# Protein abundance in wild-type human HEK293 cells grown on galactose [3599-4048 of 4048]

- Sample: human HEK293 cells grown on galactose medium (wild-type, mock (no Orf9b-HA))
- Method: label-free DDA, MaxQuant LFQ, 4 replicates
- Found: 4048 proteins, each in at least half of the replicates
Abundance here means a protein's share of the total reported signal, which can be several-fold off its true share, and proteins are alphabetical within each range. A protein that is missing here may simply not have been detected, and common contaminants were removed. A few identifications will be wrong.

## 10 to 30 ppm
gene_name	accession	protein
AAGAB	Q6PD74	Alpha- and gamma-adaptin-binding protein p34
AAR2	Q9Y312	Protein AAR2 homolog
AARSD1	Q9BTE6	Alanyl-tRNA editing protein Aarsd1
ABCB1	P08183	ATP-dependent translocase ABCB1
ABI1	Q8IZP0	Abl interactor 1
ABRAXAS2	Q15018	BRISC complex subunit Abraxas 2
ACADS	P16219	Short-chain specific acyl-CoA dehydrogenase, mitochondrial
ACP2	P11117	Lysosomal acid phosphatase
ACTR10	Q9NZ32	Actin-related protein 10
ACTR1B	P42025	Beta-centractin
ADAM17	P78536	Disintegrin and metalloproteinase domain-containing protein 17
ADARB1	P78563	Double-stranded RNA-specific editase 1
ADGRL2	O95490	Adhesion G protein-coupled receptor L2
ADNP2	Q6IQ32	Activity-dependent neuroprotector homeobox protein 2
AFF4	Q9UHB7	AF4/FMR2 family member 4
AFG2B	Q9BVQ7	ATPase family gene 2 protein homolog B
AGL	P35573	Glycogen debranching enzyme
AGRN	O00468	Agrin
AIF1L	Q9BQI0	Allograft inflammatory factor 1-like
AKT2	P31751	RAC-beta serine/threonine-protein kinase
ALDH1L2	Q3SY69	Mitochondrial 10-formyltetrahydrofolate dehydrogenase
ALG11	Q2TAA5	GDP-Man:Man(3)GlcNAc(2)-PP-Dol alpha-1,2-mannosyltransferase
ALG12	Q9BV10	Dol-P-Man:Man(7)GlcNAc(2)-PP-Dol alpha-1,6-mannosyltransferase
ANAPC5	Q9UJX4	Anaphase-promoting complex subunit 5
ANXA1	P04083	Annexin A1
ARFRP1	Q13795	ADP-ribosylation factor-related protein 1
ARHGEF1	Q92888	Rho guanine nucleotide exchange factor 1
ARL15	Q9NXU5	ADP-ribosylation factor-like protein 15
ATAD2B	Q9ULI0	ATPase family AAA domain-containing protein 2B
ATL1	Q8WXF7	Atlastin-1
ATP1A3	P13637	Sodium/potassium-transporting ATPase subunit alpha-3
ATP2C1	P98194	Calcium-transporting ATPase type 2C member 1
ATPAF2	Q8N5M1	ATP synthase mitochondrial F1 complex assembly factor 2
B3GALT6	Q96L58	Beta-1,3-galactosyltransferase 6
BEND3	Q5T5X7	BEN domain-containing protein 3
BET1	O15155	BET1 homolog
BLOC1S1	P78537	Biogenesis of lysosome-related organelles complex 1 subunit 1
BOLA1	Q9Y3E2	BolA-like protein 1
BRK1	Q8WUW1	Protein BRICK1
BTAF1	O14981	TATA-binding protein-associated factor 172
BTN2A1	Q7KYR7	Butyrophilin subfamily 2 member A1
C12orf57	Q99622	Protein C10
C15orf40	Q8WUR7	UPF0235 protein C15orf40
C1orf174	Q8IYL3	UPF0688 protein C1orf174
C5orf22	Q49AR2	UPF0489 protein C5orf22
C9orf78	Q9NZ63	Splicing factor C9orf78
CA8	P35219	Carbonic anhydrase-related protein
CAB39	Q9Y376	Calcium-binding protein 39
CACNA2D1	P54289	Voltage-dependent calcium channel subunit alpha-2/delta-1
CAP2	P40123	Adenylyl cyclase-associated protein 2
CAPN1	P07384	Calpain-1 catalytic subunit
CASP7	P55210	Caspase-7
CBR4	Q8N4T8	3-oxoacyl-[acyl-carrier-protein] reductase
CC2D1A	Q6P1N0	Coiled-coil and C2 domain-containing protein 1A
CCDC25	Q86WR0	Coiled-coil domain-containing protein 25
CDC123	O75794	Translation initiation factor eIF2 assembly protein
CDC42BPA	Q5VT25	Serine/threonine-protein kinase MRCK alpha
CDK5	Q00535	Cyclin-dependent kinase 5
CDK5RAP1	Q96SZ6	Mitochondrial tRNA methylthiotransferase CDK5RAP1
CDKN2AIPNL	Q96HQ2	CDKN2AIP N-terminal-like protein
CENPC	Q03188	Centromere protein C
CENPM	Q9NSP4	Centromere protein M
CHD7	Q9P2D1	Chromodomain-helicase-DNA-binding protein 7
CHMP2B	Q9UQN3	Charged multivesicular body protein 2b
CHPF2	Q9P2E5	Chondroitin sulfate glucuronyltransferase
CLASP1	Q7Z460	CLIP-associating protein 1
CLASP2	O75122	CLIP-associating protein 2
CLU	P10909	Clusterin
CMTR1	Q8N1G2	Cap-specific mRNA (nucleoside-2'-O-)-methyltransferase 1
CNOT11	Q9UKZ1	CCR4-NOT transcription complex subunit 11
CNOT7	Q9UIV1	CCR4-NOT transcription complex subunit 7
CNPY4	Q8N129	Protein canopy homolog 4
CNTN1	Q12860	Contactin-1
COA5	Q86WW8	Cytochrome c oxidase assembly factor 5
COCH	O43405	Cochlin
COG3	Q96JB2	Conserved oligomeric Golgi complex subunit 3
COG4	Q9H9E3	Conserved oligomeric Golgi complex subunit 4
COG8	Q96MW5	Conserved oligomeric Golgi complex subunit 8
COL4A2	P08572	Collagen alpha-2(IV) chain
COMMD2	Q86X83	COMM domain-containing protein 2
COMMD4	Q9H0A8	COMM domain-containing protein 4
CSNK1G3	Q9Y6M4	Casein kinase I isoform gamma-3
CST3	P01034	Cystatin-C
CTH	P32929	Cystathionine gamma-lyase
CTNNAL1	Q9UBT7	Alpha-catulin
CUL5	Q93034	Cullin-5
CYBC1	Q9BQA9	Cytochrome b-245 chaperone 1
DCK	P27707	Deoxycytidine kinase
DCLK1	O15075	Serine/threonine-protein kinase DCLK1
DCP1A	Q9NPI6	mRNA-decapping enzyme 1A
DCUN1D1	Q96GG9	DCN1-like protein 1
DGLUCY	Q7Z3D6	D-glutamate cyclase, mitochondrial
DNAJC16	Q9Y2G8	DnaJ homolog subfamily C member 16
DNAJC21	Q5F1R6	DnaJ homolog subfamily C member 21
DPCD	Q9BVM2	Protein DPCD
DPP9	Q86TI2	Dipeptidyl peptidase 9
DRAP1	Q14919	Dr1-associated corepressor
DYNLT3	P51808	Dynein light chain Tctex-type 3
ECD	O95905	Protein ecdysoneless homolog
EDIL3	O43854	EGF-like repeat and discoidin I-like domain-containing protein 3
EFNB2	P52799	Ephrin-B2
EHD1	Q9H4M9	EH domain-containing protein 1
EHD4	Q9H223	EH domain-containing protein 4
EIF4E2	O60573	Eukaryotic translation initiation factor 4E type 2
ELP3	Q9H9T3	Elongator complex protein 3
EMC6	Q9BV81	ER membrane protein complex subunit 6
ENPEP	Q07075	Glutamyl aminopeptidase
ENPP4	Q9Y6X5	Bis(5'-adenosyl)-triphosphatase ENPP4
EOGT	Q5NDL2	EGF domain-specific O-linked N-acetylglucosamine transferase
ERLEC1	Q96DZ1	Endoplasmic reticulum lectin 1
ESRRA/ESRRB	P11474	Steroid hormone receptor ERR1
EXOC2	Q96KP1	Exocyst complex component 2
FAAH	O00519	Fatty-acid amide hydrolase 1
FAM114A2	Q9NRY5	Protein FAM114A2
FARP1	Q9Y4F1	FERM, ARHGEF and pleckstrin domain-containing protein 1
FBXO7	Q9Y3I1	F-box only protein 7
FIBP	O43427	Acidic fibroblast growth factor intracellular-binding protein
FNBP4	Q8N3X1	Formin-binding protein 4
FTO	Q9C0B1	Alpha-ketoglutarate-dependent dioxygenase FTO
FYTTD1	Q96QD9	UAP56-interacting factor
GAPVD1	Q14C86	GTPase-activating protein and VPS9 domain-containing protein 1
GCLC	P48506	Glutamate--cysteine ligase catalytic subunit
GEMIN8	Q9NWZ8	Gem-associated protein 8
GGCX	P38435	Vitamin K-dependent gamma-carboxylase
GJA1	P17302	Gap junction alpha-1 protein
GLMN	Q92990	Glomulin
GLT8D1	Q68CQ7	Glycosyltransferase 8 domain-containing protein 1
GMFB	P60983	Glia maturation factor beta
GMPPA	Q96IJ6	Mannose-1-phosphate guanylyltransferase regulatory subunit alpha
GMPR2	Q9P2T1	GMP reductase 2
GNAO1	P09471	Guanine nucleotide-binding protein G(o) subunit alpha
GNL1	P36915	Guanine nucleotide-binding protein-like 1
GPAA1	O43292	GPI-anchor transamidase component GPAA1
GPR180	Q86V85	Integral membrane protein GPR180
GPSM1	Q86YR5	G-protein-signaling modulator 1
GTF2H4	Q92759	General transcription factor IIH subunit 4
HGH1	Q9BTY7	Protein HGH1 homolog
HK2	P52789	Hexokinase-2
HMGN4	O00479	High mobility group nucleosome-binding domain-containing protein 4
HOOK1	Q9UJC3	Protein Hook homolog 1
HOOK3	Q86VS8	Protein Hook homolog 3
HOXA5	P20719	Homeobox protein Hox-A5
HPCAL1/HPCA	P37235	Hippocalcin-like protein 1
HSD17B8	Q92506	(3R)-3-hydroxyacyl-CoA dehydrogenase
HSPA12A	O43301	Heat shock 70 kDa protein 12A
IAH1	Q2TAA2	Isoamyl acetate-hydrolyzing esterase 1 homolog
ICE1	Q9Y2F5	Little elongation complex subunit 1
IFT27	Q9BW83	Intraflagellar transport protein 27 homolog
ILK	Q13418	Scaffold protein ILK
INSR	P06213	Insulin receptor
INTS1	Q8N201	Integrator complex subunit 1
INTS13	Q9NVM9	Integrator complex subunit 13
INTS4	Q96HW7	Integrator complex subunit 4
INTS9	Q9NV88	Integrator complex subunit 9
IRAK1	P51617	Interleukin-1 receptor-associated kinase 1
IST1	P53990	IST1 homolog
ITGA1	P56199	Integrin alpha-1
ITGAV	P06756	Integrin alpha-V
JMJD6	Q6NYC1	Bifunctional arginine demethylase and lysyl-hydroxylase JMJD6
KATNA1	O75449	Katanin p60 ATPase-containing subunit A1
KCTD15	Q96SI1	BTB/POZ domain-containing protein KCTD15
KDM1B	Q8NB78	Lysine-specific histone demethylase 2
KDM2A	Q9Y2K7	Lysine-specific demethylase 2A
KIAA1191	Q96A73	Putative monooxygenase p33MONOX
KIAA1671	Q9BY89	Uncharacterized protein KIAA1671
KIDINS220	Q9ULH0	Kinase D-interacting substrate of 220 kDa
KIF14	Q15058	Kinesin-like protein KIF14
L3MBTL3	Q96JM7	Lethal(3)malignant brain tumor-like protein 3
LDAH	Q9H6V9	Lipid droplet-associated hydrolase
LIN28B	Q6ZN17	Protein lin-28 homolog B
LONP2	Q86WA8	Lon protease homolog 2, peroxisomal
LRBA	P50851	Lipopolysaccharide-responsive and beige-like anchor protein
MACO1	Q8N5G2	Macoilin
MAD2L2	Q9UI95	Mitotic spindle assembly checkpoint protein MAD2B
MAFG	O15525	Transcription factor MafG
MAN1B1	Q9UKM7	Endoplasmic reticulum mannosyl-oligosaccharide 1,2-alpha-mannosidase
MAP7	Q14244	Ensconsin
MAPK3	P27361	Mitogen-activated protein kinase 3
MARK3	P27448	MAP/microtubule affinity-regulating kinase 3
MCRIP1	C9JLW8	Mapk-regulated corepressor-interacting protein 1
MCUB	Q9NWR8	Calcium uniporter regulatory subunit MCUb, mitochondrial
MCUR1	Q96AQ8	Mitochondrial calcium uniporter regulator 1
MED17	Q9NVC6	Mediator of RNA polymerase II transcription subunit 17
MED31	Q9Y3C7	Mediator of RNA polymerase II transcription subunit 31
MED6	O75586	Mediator of RNA polymerase II transcription subunit 6
METTL15	A6NJ78	12S rRNA N(4)-cytidine methyltransferase METTL15
MIEN1	Q9BRT3	Migration and invasion enhancer 1
MOCS3	O95396	Adenylyltransferase and sulfurtransferase MOCS3
MON2	Q7Z3U7	Protein MON2 homolog
MORC3	Q14149	MORC family CW-type zinc finger protein 3
MOXD1	Q6UVY6	DBH-like monooxygenase protein 1
MSH3	P20585	DNA mismatch repair protein Msh3
MT-ATP8	P03928	ATP synthase F(0) complex subunit 8
MTFR1L	Q9H019	Mitochondrial fission regulator 1-like
MYC	P01106	Myc proto-oncogene protein
NCDN	Q9UBB6	Neurochondrin
NEDD1	Q8NHV4	Protein NEDD1
NEK7	Q8TDX7	Serine/threonine-protein kinase Nek7
NELFCD	Q8IXH7	Negative elongation factor C/D
NEMF	O60524	Ribosome quality control complex subunit NEMF
NEPRO	Q6NW34	Nucleolus and neural progenitor protein
NFRKB	Q6P4R8	Nuclear factor related to kappa-B-binding protein
NLRX1	Q86UT6	NLR family member X1
NPC1	O15118	NPC intracellular cholesterol transporter 1
NPTX1	Q15818	Neuronal pentraxin-1
NRDC	O43847	Nardilysin
NSMCE3	Q96MG7	Non-structural maintenance of chromosomes element 3 homolog
NSRP1	Q9H0G5	Nuclear speckle splicing regulatory protein 1
NUB1	Q9Y5A7	NEDD8 ultimate buster 1
NXN	Q6DKJ4	Nucleoredoxin
OIP5	O43482	Protein Mis18-beta
OTULINL	Q9NUU6	Inactive ubiquitin thioesterase OTULINL
PARP16	Q8N5Y8	Protein mono-ADP-ribosyltransferase PARP16
PARP2	Q9UGN5	Poly [ADP-ribose] polymerase 2
PARS2	Q7L3T8	Probable proline--tRNA ligase, mitochondrial
PAXX	Q9BUH6	Protein PAXX
PCGF1	Q9BSM1	Polycomb group RING finger protein 1
PCLAF	Q15004	PCNA-associated factor
PDSS2	Q86YH6	All trans-polyprenyl-diphosphate synthase PDSS2
PET100	P0DJ07	Protein PET100 homolog, mitochondrial
PHC1	P78364	Polyhomeotic-like protein 1
PHF8	Q9UPP1	Histone lysine demethylase PHF8
PI4KA	P42356	Phosphatidylinositol 4-kinase alpha
PIBF1	Q8WXW3	Progesterone-induced-blocking factor 1
PIGG	Q5H8A4	GPI ethanolamine phosphate transferase 2, catalytic subunit
PIGO	Q8TEQ8	GPI ethanolamine phosphate transferase 3, catalytic subunit
PIP4K2B	P78356	Phosphatidylinositol 5-phosphate 4-kinase type-2 beta
PKN1	Q16512	Serine/threonine-protein kinase N1
PKNOX1	P55347	Homeobox protein PKNOX1
PLEKHA7	Q6IQ23	Pleckstrin homology domain-containing family A member 7
PLS1	Q14651	Plastin-1
PMF1	Q6P1K2	Polyamine-modulated factor 1
PMVK	Q15126	Phosphomevalonate kinase
PNKP	Q96T60	Bifunctional polynucleotide phosphatase/kinase
PNPLA6	Q8IY17	Patatin-like phospholipase domain-containing protein 6
POFUT2	Q9Y2G5	GDP-fucose protein O-fucosyltransferase 2
POLR3B	Q9NW08	DNA-directed RNA polymerase III subunit RPC2
POLR3C	Q9BUI4	DNA-directed RNA polymerase III subunit RPC3
POLR3D	P05423	DNA-directed RNA polymerase III subunit RPC4
POLR3E	Q9NVU0	DNA-directed RNA polymerase III subunit RPC5
POLR3F	Q9H1D9	DNA-directed RNA polymerase III subunit RPC6
POMGNT2	Q8NAT1	Protein O-linked-mannose beta-1,4-N-acetylglucosaminyltransferase 2
POMP	Q9Y244	Proteasome maturation protein
PPIL2	Q13356	RING-type E3 ubiquitin-protein ligase PPIL2
PPP1R2/PPP1R2B	P41236	Protein phosphatase inhibitor 2
PPP2R1B	P30154	Serine/threonine-protein phosphatase 2A 65 kDa regulatory subunit A beta isoform
PPP3R1	P63098	Calcineurin subunit B type 1
PRKAA1	Q13131	5'-AMP-activated protein kinase catalytic subunit alpha-1
PRPSAP1	Q14558	Phosphoribosyl pyrophosphate synthase-associated protein 1
PSEN1	P49768	Presenilin-1
PTCD1	O75127	Pentatricopeptide repeat-containing protein 1, mitochondrial
PTDSS1	P48651	Phosphatidylserine synthase 1
PTGR3	Q8N4Q0	Prostaglandin reductase 3
QRICH1	Q2TAL8	Transcriptional regulator QRICH1
RAB11FIP5	Q9BXF6	Rab11 family-interacting protein 5
RAB39A	Q14964	Ras-related protein Rab-39A
RAB6B	Q9NRW1	Ras-related protein Rab-6B
RABGGTA	Q92696	Geranylgeranyl transferase type-2 subunit alpha
RAD18	Q9NS91	E3 ubiquitin-protein ligase RAD18
RAI1	Q7Z5J4	Retinoic acid-induced protein 1
RALGAPB	Q86X10	Ral GTPase-activating protein subunit beta
RAP2A	P10114	Ras-related protein Rap-2a
RBBP9	O75884	Serine hydrolase RBBP9
RBM15B	Q8NDT2	Putative RNA-binding protein 15B
RFTN1	Q14699	Raftlin
RIOK1	Q9BRS2	Serine/threonine-protein kinase RIO1
RIOK2	Q9BVS4	Serine/threonine-protein kinase RIO2
RNF113A	O15541	E3 ubiquitin-protein ligase RNF113A
RNF114	Q9Y508	E3 ubiquitin-protein ligase RNF114
RSRC2	Q7L4I2	Arginine/serine-rich coiled-coil protein 2
RSU1	Q15404	Ras suppressor protein 1
RTF2	Q9BY42	Replication termination factor 2
RTN4IP1	Q8WWV3	NAD(P)H oxidoreductase RTN4IP1, mitochondrial
RUFY1	Q96T51	RUN and FYVE domain-containing protein 1
SAAL1	Q96ER3	Protein SAAL1
SAMD1	Q6SPF0	Sterile alpha motif domain-containing protein 1
SCFD2	Q8WU76	Sec1 family domain-containing protein 2
SCRN1	Q12765	Secernin-1
SDHAF3	Q9NRP4	Succinate dehydrogenase assembly factor 3, mitochondrial
SEC11C	Q9BY50	Signal peptidase complex catalytic subunit SEC11C
SEC24A	O95486	Protein transport protein Sec24A
SEC24B	O95487	Protein transport protein Sec24B
SETD3	Q86TU7	Actin-histidine N-methyltransferase
SIL1	Q9H173	Nucleotide exchange factor SIL1
SIRT3	Q9NTG7	NAD-dependent protein deacetylase sirtuin-3, mitochondrial
SLC12A4/SLC12A6	Q9UP95	Solute carrier family 12 member 4
SLC25A40	Q8TBP6	Mitochondrial glutathione transporter SLC25A40
SLC39A10	Q9ULF5	Zinc transporter ZIP10
SLC5A3	P53794	Sodium/myo-inositol cotransporter
SMC5	Q8IY18	Structural maintenance of chromosomes protein 5
SNAP29	O95721	Synaptosomal-associated protein 29
SNIP1	Q8TAD8	Smad nuclear-interacting protein 1
SNTB1	Q13884	Beta-1-syntrophin
SNX27	Q96L92	Sorting nexin-27
SNX4	O95219	Sorting nexin-4
SP2	Q02086	Transcription factor Sp2
SQOR	Q9Y6N5	Sulfide:quinone oxidoreductase, mitochondrial
SRP19	P09132	Signal recognition particle 19 kDa protein
SRPK2	P78362	SRSF protein kinase 2
STAT1	P42224	Signal transducer and activator of transcription 1-alpha/beta
STING1	Q86WV6	Stimulator of interferon genes protein
STK11IP	Q8N1F8	Serine/threonine-protein kinase 11-interacting protein
STK4	Q13043	Serine/threonine-protein kinase 4
STRIP1	Q5VSL9	Striatin-interacting protein 1
STX3	Q13277	Syntaxin-3
SUDS3	Q9H7L9	Sin3 histone deacetylase corepressor complex component SDS3
SVIL	O95425	Supervillin
SYP	P08247	Synaptophysin
TAF5	Q15542	Transcription initiation factor TFIID subunit 5
TAF6	P49848	Transcription initiation factor TFIID subunit 6
TAF7	Q15545	Transcription initiation factor TFIID subunit 7
TAF9B	Q9HBM6	Transcription initiation factor TFIID subunit 9B
TAOK2	Q9UL54	Serine/threonine-protein kinase TAO2
TBC1D20	Q96BZ9	TBC1 domain family member 20
TBP/TBPL2	P20226	TATA-box-binding protein
TENT4B	Q8NDF8	Terminal nucleotidyltransferase 4B
TFAP2D	Q7Z6R9	Transcription factor AP-2-delta
TFAP4	Q01664	Transcription factor AP-4
THUMPD3	Q9BV44	tRNA (guanine(6)-N(2))-methyltransferase THUMP3
TIGAR	Q9NQ88	Fructose-2,6-bisphosphatase TIGAR
TJP2	Q9UDY2	Tight junction protein 2
TMED3	Q9Y3Q3	Transmembrane emp24 domain-containing protein 3
TMEM115	Q12893	Transmembrane protein 115
TMEM131	Q92545	Transmembrane protein 131
TMEM147	Q9BVK8	BOS complex subunit TMEM147
TMEM223	A0PJW6	Transmembrane protein 223
TMPPE	Q6ZT21	Transmembrane protein with metallophosphoesterase domain
TOR2A	Q5JU69	Torsin-2A
TOR3A	Q9H497	Torsin-3A
TPRKB	Q9Y3C4	EKC/KEOPS complex subunit TPRKB
TRIM33	Q9UPN9	E3 ubiquitin-protein ligase TRIM33
TRMT11	Q7Z4G4	tRNA (guanine(10)-N(2))-methyltransferase TRMT11
TRMT61A	Q96FX7	tRNA (adenine(58)-N(1))-methyltransferase catalytic subunit TRMT61A
TSPYL2	Q9H2G4	Testis-specific Y-encoded-like protein 2
TTC17	Q96AE7	Tetratricopeptide repeat protein 17
TTC4	O95801	Tetratricopeptide repeat protein 4
TTC9C	Q8N5M4	Tetratricopeptide repeat protein 9C
TTF1	Q15361	Transcription termination factor 1
TXNDC9	O14530	Thioredoxin domain-containing protein 9
UAP1L1	Q3KQV9	UDP-N-acetylhexosamine pyrophosphorylase-like protein 1
UBA5	Q9GZZ9	Ubiquitin-like modifier-activating enzyme 5
UBA6	A0AVT1	Ubiquitin-like modifier-activating enzyme 6
UBAP2	Q5T6F2	Ubiquitin-associated protein 2
UBR5	O95071	E3 ubiquitin-protein ligase UBR5
USP15	Q9Y4E8	Ubiquitin carboxyl-terminal hydrolase 15
USP30	Q70CQ3	Ubiquitin carboxyl-terminal hydrolase 30
USP48	Q86UV5	Ubiquitin carboxyl-terminal hydrolase 48
VAC14	Q08AM6	Protein VAC14 homolog
VPS13A	Q96RL7	Intermembrane lipid transfer protein VPS13A
VPS18	Q9P253	Vacuolar protein sorting-associated protein 18 homolog
VPS36	Q86VN1	Vacuolar protein-sorting-associated protein 36
VPS4B	O75351	Vacuolar protein sorting-associated protein 4B
VPS50	Q96JG6	Syndetin
VPS51	Q9UID3	Vacuolar protein sorting-associated protein 51 homolog
VRK2	Q86Y07	Serine/threonine-protein kinase VRK2
WDR11	Q9BZH6	WD repeat-containing protein 11
WFS1	O76024	Wolframin
XXYLT1	Q8NBI6	Xyloside xylosyltransferase 1
YEATS2	Q9ULM3	YEATS domain-containing protein 2
YTHDC2	Q9H6S0	3'-5' RNA helicase YTHDC2
ZCCHC10	Q8TBK6	Zinc finger CCHC domain-containing protein 10
ZCCHC3	Q9NUD5	Zinc finger CCHC domain-containing protein 3
ZFP91	Q96JP5	E3 ubiquitin-protein ligase ZFP91
ZMYND11	Q15326	Zinc finger MYND domain-containing protein 11
ZNF106	Q9H2Y7	Zinc finger protein 106
ZNF629	Q9UEG4	Zinc finger protein 629
ZNF644	Q9H582	Zinc finger protein 644
ZNHIT1	O43257	Zinc finger HIT domain-containing protein 1
ZNHIT3	Q15649	Zinc finger HIT domain-containing protein 3

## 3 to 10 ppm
symbol	accession	protein
AGO2	Q9UKV8	Protein argonaute-2
ANKRD17	O75179	Ankyrin repeat domain-containing protein 17
APPL1	Q9UKG1	DCC-interacting protein 13-alpha
ARSB	P15848	Arylsulfatase B
ATF6B	Q99941	Cyclic AMP-dependent transcription factor ATF-6 beta
BTD	P43251	Biotinidase
CGN	Q9P2M7	Cingulin
CHD1L	Q86WJ1	Chromodomain-helicase-DNA-binding protein 1-like
CIT	O14578	Citron Rho-interacting kinase
CLP1	Q92989	Polyribonucleotide 5'-hydroxyl-kinase Clp1
CUL7	Q14999	Cullin-7
DMAC2L	Q99766	ATP synthase subunit s, mitochondrial
DNLZ	Q5SXM8	DNL-type zinc finger protein
DROSHA	Q9NRR4	Ribonuclease 3
E2F3	O00716	Transcription factor E2F3
EHHADH	Q08426	Peroxisomal bifunctional enzyme
ELOVL4	Q9GZR5	Very long chain fatty acid elongase 4
EPHX4	Q8IUS5	Epoxide hydrolase 4
EXOG	Q9Y2C4	Nuclease EXOG, mitochondrial
FAM20B	O75063	Glycosaminoglycan xylosylkinase
FBXO28	Q9NVF7	F-box only protein 28
FGF2	P09038	Fibroblast growth factor 2
FSTL1	Q12841	Follistatin-related protein 1
GALK2	Q01415	N-acetylgalactosamine kinase
GHDC	Q8N2G8	GH3 domain-containing protein
GPAT4	Q86UL3	Glycerol-3-phosphate acyltransferase 4
GPATCH8	Q9UKJ3	G patch domain-containing protein 8
HAUS6	Q7Z4H7	HAUS augmin-like complex subunit 6
IKBKG	Q9Y6K9	NF-kappa-B essential modulator
INPP5K	Q9BT40	Inositol polyphosphate 5-phosphatase K
INTS6	Q9UL03	Integrator complex subunit 6
JPH1	Q9HDC5	Junctophilin-1
KDM2B	Q8NHM5	Lysine-specific demethylase 2B
KDM6A/UTY	O15550	Lysine-specific demethylase 6A
KLC4	Q9NSK0	Kinesin light chain 4
KMT2D	O14686	Histone-lysine N-methyltransferase 2D
MAP7D1	Q3KQU3	MAP7 domain-containing protein 1
MAPK14	Q16539	Mitogen-activated protein kinase 14
MEAK7	Q6P9B6	MTOR-associated protein MEAK7
MED28	Q9H204	Mediator of RNA polymerase II transcription subunit 28
MED30	Q96HR3	Mediator of RNA polymerase II transcription subunit 30
METTL14	Q9HCE5	N(6)-adenosine-methyltransferase non-catalytic subunit METTL14
MGMT	P16455	Methylated-DNA--protein-cysteine methyltransferase
MLYCD	O95822	Malonyl-CoA decarboxylase, mitochondrial
MT1X/MT2A/MT1G/…	P80297	Metallothionein-1X
NAGLU	P54802	Alpha-N-acetylglucosaminidase
NRP1	O14786	Neuropilin-1
PDCD2	Q16342	Programmed cell death protein 2
PIK3R4	Q99570	Phosphoinositide 3-kinase regulatory subunit 4
POLG	P54098	DNA polymerase subunit gamma-1
PPP6R2	O75170	Serine/threonine-protein phosphatase 6 regulatory subunit 2
PWWP2A	Q96N64	PWWP domain-containing protein 2A
RAB4B	P61018	Ras-related protein Rab-4B
RAB8B	Q92930	Ras-related protein Rab-8B
RAF1	P04049	RAF proto-oncogene serine/threonine-protein kinase
RALGAPA1	Q6GYQ0	Ral GTPase-activating protein subunit alpha-1
RBM23	Q86U06	Probable RNA-binding protein 23
RPE	Q96AT9	Ribulose-phosphate 3-epimerase
RPUSD4	Q96CM3	Pseudouridylate synthase RPUSD4, mitochondrial
SDHAF4	Q5VUM1	Succinate dehydrogenase assembly factor 4, mitochondrial
SIRT1	Q96EB6	NAD-dependent protein deacetylase sirtuin-1
SIRT6	Q8N6T7	NAD-dependent protein deacylase sirtuin-6
SLIT2	O94813	Slit homolog 2 protein
SMPDL3B	Q92485	Acid sphingomyelinase-like phosphodiesterase 3b
SPC25	Q9HBM1	Kinetochore protein Spc25
SSX2IP	Q9Y2D8	Afadin- and alpha-actinin-binding protein
TAF4	O00268	Transcription initiation factor TFIID subunit 4
TCTN3	Q6NUS6	Tectonic-3
TDP1	Q9NUW8	Tyrosyl-DNA phosphodiesterase 1
TENT2	Q6PIY7	Poly(A) RNA polymerase GLD2
THAP11	Q96EK4	THAP domain-containing protein 11
TRAPPC5	Q8IUR0	Trafficking protein particle complex subunit 5
UBXN8	O00124	UBX domain-containing protein 8
URM1	Q9BTM9	Ubiquitin-related modifier 1
USE1	Q9NZ43	Vesicle transport protein USE1
WASF2	Q9Y6W5	Actin-binding protein WASF2
WASHC2A/WASHC2C	Q641Q2	WASH complex subunit 2A
WDFY1	Q8IWB7	WD repeat and FYVE domain-containing protein 1
WDR48	Q8TAF3	WD repeat-containing protein 48
ZDHHC17	Q8IUH5	Palmitoyltransferase ZDHHC17
ZNF143	P52747	Zinc finger protein 143